**At1g26160 – 5'-deoxynucleotidase in Arabidopsis thaliana**

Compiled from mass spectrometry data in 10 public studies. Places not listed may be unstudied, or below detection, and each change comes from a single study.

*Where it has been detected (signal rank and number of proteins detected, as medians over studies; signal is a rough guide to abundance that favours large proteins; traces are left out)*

whole plant — no. 1900 of 7700 (2 studies, 1000 to 2800)
seed — no. 2500 of 7800 (1 study)
seedling — no. 2800 of 6100 (5 studies, 2300 to 3700)

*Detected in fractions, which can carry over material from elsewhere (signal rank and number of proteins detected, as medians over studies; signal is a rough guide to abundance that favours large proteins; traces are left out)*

cell suspension culture, soluble fraction — no. 640 of 6000 (1 study)

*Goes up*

whole seedlings of Arabidopsis thaliana Col-0 grown 3 days in the dark | 24 h white light vs 0 h (etiolated) | 1.6× (n=3)
whole seedlings of Arabidopsis thaliana Col-0 grown 3 days in the dark | 48 h white light vs 0 h (etiolated) | 2.4× (n=3)
whole seedlings of Arabidopsis thaliana Col-0 grown 3 days in the dark | 72 h white light vs 0 h (etiolated) | 2× (n=3)
whole seedlings of Arabidopsis thaliana Col-0 grown 3 days in the dark | 96 h white light vs 0 h (etiolated) | 2× (n=3)
Arabidopsis thaliana Col-0 plants | carbon starvation vs control with carbon | 1.6× (n=4)

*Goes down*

leaves of 28-day-old Arabidopsis thaliana plants | pNHP1 line vs wild type | 1.5× (n=3)
Arabidopsis thaliana plants | nitrogen starvation vs control with nitrogen, in atg5 knockout | 17× (n=4)
Arabidopsis thaliana plants | nitrogen starvation vs control with nitrogen, in atg8 nine-gene mutant | 3.4× (n=4)